== Chlorocebus sabaeus Elongation factor Tu GTP binding domain containing 2 (EFTUD2) ==

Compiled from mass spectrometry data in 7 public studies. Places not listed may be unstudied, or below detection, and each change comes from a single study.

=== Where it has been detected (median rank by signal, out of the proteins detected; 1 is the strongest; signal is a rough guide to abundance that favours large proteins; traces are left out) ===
- Vero E6 cells  no. 240 of 5100 (2 studies, 110 to 380)
- Vero E6 cells (Chlorocebus sabaeus with Severe acute respiratory syndrome coronavirus 2)  no. 230 of 2900 (6 studies, 160 to 340)
- COS-7 cells  no. 510 of 7900 (1 study)